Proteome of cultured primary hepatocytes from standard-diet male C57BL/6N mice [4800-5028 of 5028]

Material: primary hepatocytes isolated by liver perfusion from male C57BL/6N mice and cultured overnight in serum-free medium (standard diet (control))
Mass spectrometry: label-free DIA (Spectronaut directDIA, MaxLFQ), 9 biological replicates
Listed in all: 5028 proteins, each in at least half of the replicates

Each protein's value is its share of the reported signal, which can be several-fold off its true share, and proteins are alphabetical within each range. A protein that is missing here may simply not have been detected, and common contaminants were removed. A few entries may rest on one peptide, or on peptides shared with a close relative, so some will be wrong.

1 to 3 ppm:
ABI gene family member 3 (Abi3)
Allograft inflammatory factor 1 (Aif1)
Angiopoietin-2 (Angpt2)
Angiopoietin-related protein 4 (Angptl4)
Ankyrin-1 (Ank1)
Anoctamin-6 (Ano6)
Amyloid beta A4 precursor protein-binding family B member 1-interacting protein (Apbb1ip)
DCC-interacting protein 13-beta (Appl2)
Rho GTPase-activating protein 25 (Arhgap25)
Rho GTPase-activating protein 45 (Arhgap45)
Rho guanine nucleotide exchange factor 2 (Arhgef2)
ADP-ribosylation factor-like protein 15 (Arl15)
Biglycan (Bgn)
Bridging integrator 2 (Bin2)
Complement C1q subcomponent subunit A (C1qa)
Complement C1q subcomponent subunit B (C1qb)
CD180 antigen (Cd180)
Cadherin-5 (Cdh5)
Cell growth regulator with RING finger domain protein 1 (Cgrrf1)
Chitinase-like protein 3 (Chil3)
Chimaerin (Chn2)
Chromatin target of PRMT1 protein (Chtop)
Cytoskeleton-associated protein 4 (Ckap4)
Calponin-2 (Cnn2)
Coronin-1A (Coro1a)
Copine-8 (Cpne8)
Alpha-crystallin B chain (Cryab)
C-X-C chemokine receptor type 4 (Cxcr4)
Cytoglobin (Cygb)
Cytochrome P450 2B9 (Cyp2b9)
CYFIP-related Rac1 interactor A (Cyria)
Disabled homolog 2 (Dab2)
DmX-like protein 2 (Dmxl2)
Dedicator of cytokinesis protein 2 (Dock2)
Dihydropyrimidinase-like 3 (Dpysl3)
Very long chain fatty acid elongase 6 (Elovl6)
Ena/VASP-like protein (Evl)
Coagulation factor XIII A chain (F13a1)
High affinity immunoglobulin epsilon receptor subunit gamma (Fcer1g)
Low affinity immunoglobulin gamma Fc region receptor III-A (Fcgr4)
Four and a half LIM domains protein 1 (Fhl1)
FH1/FH2 domain-containing protein 1 (Fhod1)
Filamin-C (Flnc)
Fos-related antigen 1 (Fosl1)
FYN-binding protein 1 (Fyb1)
Guanylate-binding protein 5 (Gbp5)
GTPase IMAP family member 8 (Gimap8)
ARF GTPase-activating protein GIT1 (Git1)
Golgi-associated plant pathogenesis-related protein 1 (Glipr2)
Retinoic acid-induced protein 3 (Gprc5a)
Gelsolin (Gsn)
General transcription factor IIH subunit 1 (Gtf2h1)
Guanylate cyclase soluble subunit alpha-1 (Gucy1a1)
Guanylate cyclase soluble subunit beta-1 (Gucy1b1)
H-2 class II histocompatibility antigen, A beta chain (H2-Ab1)
Tyrosine-protein kinase HCK (Hck)
Huntingtin-interacting protein 1 (Hip1)
Hexokinase-2 (Hk2)
Interferon-activable protein 211 (Ifi211)
Pyrin and HIN domain-containing protein 1-like (Ifi214/Pyhin1)
Pro-interleukin-16 (Il16)
Insulin-induced gene 2 protein (Insig2)
Integrator complex subunit 12 (Ints12)
Integrator complex subunit 2 (Ints2)
Interferon regulatory factor 2-binding protein 2 (Irf2bp2)
Integrin alpha-9 (Itga9)
Kinesin-like protein KIF3A (Kif3a)
Mast/stem cell growth factor receptor Kit (Kit)
Lymphocyte cytosolic protein 2 (Lcp2)
Hormone-sensitive lipase (Lipe)
LIM and cysteine-rich domains protein 1 (Lmcd1)
Lamin-B2 (Lmnb2)
Transforming growth factor beta activator LRRC32 (Lrrc32)
Cell surface glycoprotein MUC18 (Mcam)
NAD-dependent malic enzyme, mitochondrial (Me2)
Neprilysin (Mme)
Macrophage scavenger receptor types I and II (Msr1)
Metallothionein-2 (Mt2)
Myoferlin (Myof)
Neutrophil cytosol factor 2 (Ncf2)
Ephexin-1 (Ngef)
Neutrophilic granule protein (Ngp)
Nuclear pore complex protein Nup214 (Nup214)
Astrocytic phosphoprotein PEA-15 (Pea15)
PHD finger protein 11 (Phf11)
Plakophilin-1 (Pkp1)
Pleckstrin (Plek)
Pleckstrin homology domain-containing family O member 2 (Plekho2)
Plasmalemma vesicle-associated protein (Plvap)
Peptidyl-prolyl cis-trans isomerase C (Ppic)
Prostacyclin synthase (Ptgis)
Pumilio homolog 1 (Pum1)
tRNA pseudouridine synthase Pus10 (Pus10)
Peroxidasin homolog (Pxdn)
Apoptosis-associated speck-like protein containing a CARD (Pycard)
Queuine tRNA-ribosyltransferase accessory subunit 2 (Qtrt2)
Ras-related protein Rab-8B (Rab8b)
Ras-related C3 botulinum toxin substrate 2 (Rac2)
Ral GTPase-activating protein subunit beta (Ralgapb)
Ras-interacting protein 1 (Rasip1)
RNA-binding protein 15 (Rbm15)
Retinol-binding protein 1 (Rbp1)
Regulator of G-protein signaling 10 (Rgs10)
RING finger protein 214 (Rnf214)
mRNA-capping enzyme (Rngtt)
Protein S100-A9 (S100a9)
Sterile alpha motif domain containing 4B (Samd4b)
Saccharopine dehydrogenase-like oxidoreductase (Sccpdh)
Septin-4 (Septin4)
Sialoadhesin (Siglec1)
Tyrosine-protein phosphatase non-receptor type substrate 1 (Sirpa)
Equilibrative nucleobase transporter 1 (Slc43a3)
Schlafen family member 5 (Slfn5)
Spermine oxidase (Smox)
Alpha-synuclein (Snca)
SNW domain-containing protein 1 (Snw1)
Sterol O-acyltransferase 1 (Soat1)
Spermatogenesis-associated serine-rich protein 2 (Spats2)
Syntaxin-2 (Stx2)
Syntaxin-binding protein 1 (Stxbp1)
Sushi domain-containing protein 2 (Susd2)
Tyrosine-protein kinase SYK (Syk)
TBC1 domain family member 25 (Tbc1d25)
Terminal nucleotidyltransferase 4B (Tent4b)
Thrombomodulin (Thbd)
Tubulointerstitial nephritis antigen-like (Tinagl1)
Transmembrane 7 superfamily member 3 (Tm7sf3)
Transmembrane protein 168 (Tmem168)
Tumor protein p53-inducible protein 11 (Trp53i11)
Hamartin (Tsc1)
Tuberin (Tsc2)
Tetraspanin-31 (Tspan31)
Gamma-tubulin complex component 2 (Tubgcp2)
E3 ubiquitin-protein ligase UBR3 (Ubr3)
Proto-oncogene vav (Vav1)
Vitamin K epoxide reductase complex subunit 1 (Vkorc1)
Actin nucleation-promoting factor WAS (Was)
Zinc finger CCCH domain-containing protein 4 (Zc3h4)
Zinc finger HIT domain-containing protein 2 (Znhit2)

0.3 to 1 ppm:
RIKEN cDNA 5031439G07 gene (5031439G07Rik)
A-kinase anchor protein 10, mitochondrial (Akap10)
A-kinase anchor protein 9 (Akap9)
Protein angel homolog 2 (Angel2)
Arf-GAP with SH3 domain, ANK repeat and PH domain-containing protein 1 (Asap1)
Plasma membrane calcium-transporting ATPase 4 (Atp2b4)
Brain acid soluble protein 1 (Basp1)
Biorientation of chromosomes in cell division protein 1-like 1 (Bod1l)
C5a anaphylatoxin chemotactic receptor 1 (C5ar1)
Cell surface hyaluronidase (Cemip2)
C-type lectin domain family 1 member B (Clec1b)
Metal transporter CNNM3 (Cnnm3)
CCR4-NOT transcription complex subunit 3 (Cnot3)
CB1 cannabinoid receptor-interacting protein 1 (Cnrip1)
Cytoplasmic polyadenylation element-binding protein 4 (Cpeb4)
Cornulin (Crnn)
Protein CUSTOS (Custos)
Protein CASP (Cux1)
Uncharacterized protein C6orf47 homolog (D17h6s53e)
Putative pre-mRNA-splicing factor ATP-dependent RNA helicase DHX32 (Dhx32)
Disco-interacting protein 2 homolog B (Dip2b)
DnaJ homolog subfamily B member 6 (Dnajb6)
Dedicator of cytokinesis protein 4 (Dock4)
Dystonin (Dst)
Segment polarity protein dishevelled homolog DVL-2 (Dvl2/Dvl3)
Dysferlin (Dysf)
Eukaryotic translation initiation factor 4E-binding protein 1 (Eif4ebp1)
Protein FAM83H (Fam83h)
Guanylate-binding protein 1 (Gbp1)
Non-histone chromosomal protein HMG-14 (Hmgn1)
Protein Hook homolog 1 (Hook1)
Heat shock 70 kDa protein 12B (Hspa12b)
Interferon-related developmental regulator 1 (Ifrd1)
Immunoglobulin heavy constant mu (Ighm)
Pre-mRNA-splicing factor ISY1 homolog (Isy1)
Integrin beta-3 (Itgb3)
Potassium channel tetramerisation domain containing 17 (Kctd17)
KH homology domain-containing protein 4 (Khdc4)
Kelch domain-containing protein 10 (Klhdc10)
Ladinin-1 (Lad1)
Ligand of Numb protein X 2 (Lnx2)
Lysophosphatidylcholine acyltransferase 2 (Lpcat2)
Leupaxin (Lpxn)
MARCKS-related protein (Marcksl1)
Macrophage receptor MARCO (Marco)
MAP/microtubule affinity-regulating kinase 3 (Mark3)
Mediator of RNA polymerase II transcription subunit 15 (Med15)
Peptide-methionine (R)-S-oxide reductase (Msrb3)
RNA cytidine acetyltransferase (Nat10)
F-box only protein 50 (Nccrp1)
[Pyruvate dehydrogenase (acetyl-transferring)] kinase isozyme 4, mitochondrial (Pdk4)
Inactive tyrosine-protein kinase PEAK1 (Peak1)
Peroxisome biogenesis factor 2 (Pex2)
Pleckstrin homology domain-containing family G member 3 (Plekhg3)
Phospholipid phosphatase 1 (Plpp1)
RelA-associated inhibitor (Ppp1r13l)
RalA-binding protein 1 (Ralbp1)
Ribosomal biogenesis factor (Rbis)
CapZ-interacting protein (Rcsd1)
E3 ubiquitin-protein ligase RNF126 (Rnf126)
Protein S100-A16 (S100a16)
Selenocysteine insertion sequence-binding protein 2 (Secisbp2)
Septin-8 (Septin8)
SWI/SNF-related matrix-associated actin-dependent regulator of chromatin subfamily A containing DEAD/H box 1 (Smarcad1)
Guanine nucleotide exchange protein SMCR8 (Smcr8)
Sphingomyelin phosphodiesterase 3 (Smpd3)
SNF-related serine/threonine-protein kinase (Snrk)
Sphingosine kinase 1 (Sphk1)
Splicing regulatory glutamine/lysine-rich protein 1 (Srek1)
Translocon-associated protein subunit beta (Ssr2)
Stimulator of interferon genes protein (Sting1)
Serine/threonine-protein kinase 25 (Stk25)
Pre-mRNA-splicing factor SYF2 (Syf2)
Transforming acidic coiled-coil-containing protein 2 (Tacc2)
Protein TANC1 (Tanc1)
Trinucleotide repeat-containing gene 6B protein (Tnrc6b)
Torsin-3A (Tor3a)
E3 ubiquitin-protein ligase TRIM41 (Trim41)
Uveal autoantigen with coiled-coil domains and ankyrin repeats (Uaca)
Guanine nucleotide exchange factor VAV2 (Vav2)
VCP nuclear cofactor family member 1 (Vcf1)
pre-mRNA 3' end processing protein WDR33 (Wdr33)
Wolframin (Wfs1)
Zinc finger C3HC-type protein 1 (Zc3hc1)
Zinc finger FYVE domain-containing protein 26 (Zfyve26)
Zinc finger protein 330 (Znf330)

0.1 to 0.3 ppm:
Golgin subfamily A member 7 (Golga7)
BTB/POZ domain-containing adapter for CUL3-mediated RhoA degradation protein 3 (Kctd10)
Lysosomal dipeptide transporter MFSD1 (Mfsd1)
Solute carrier family 23 member 1 (Slc23a1)